# Diaminopimelate epimerase (dapF), Clostridioides difficile [Q182T1]

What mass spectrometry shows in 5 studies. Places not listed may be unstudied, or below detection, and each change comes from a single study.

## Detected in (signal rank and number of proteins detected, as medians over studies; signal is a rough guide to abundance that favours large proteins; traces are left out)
- spores; rank 450 of 1100 (1 study)
- cultured cells; rank 630 of 1600 (3 studies, 560 to 1200)
- cultured cells (Clostridioides difficile with Agathobacter rectalis); rank 770 of 1700 (1 study)

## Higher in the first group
- Clostridioides difficile 630 grown anaerobically in mGAM medium; co-culture with Agathobacter rectalis vs mono-culture: 1.9-fold (n=4)

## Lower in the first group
- spores of Clostridioides difficile 630 vs vegetative cells of Clostridioides difficile 630 grown in culture; spores vs vegetative cells: 2.4-fold (n=3)